# Plasmodium falciparum PF3D7_1361700 – Cytochrome c oxidase subunit 2, putative

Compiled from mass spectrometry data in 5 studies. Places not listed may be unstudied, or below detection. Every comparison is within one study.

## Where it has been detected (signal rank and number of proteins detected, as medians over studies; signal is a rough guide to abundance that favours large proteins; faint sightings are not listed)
* gametocytes | #1100 of 3300 (2 studies, 820 to 1300)
* stage V gametocytes | #1000 of 2300 (1 study)
* cultured cells | #1800 of 3900 (2 studies, 1000 to 2500)

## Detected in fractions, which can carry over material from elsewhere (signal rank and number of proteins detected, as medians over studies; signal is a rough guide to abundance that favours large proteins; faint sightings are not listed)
* gametocytes, 45-60% sucrose fraction | #430 of 1700 (1 study)
* gametocytes, 35-45% sucrose fraction | #480 of 1700 (1 study)

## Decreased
* GD1 knockout vs wild type, day 5, in Plasmodium falciparum gametocytes in cultured human red blood cells: 1.6x (n=5)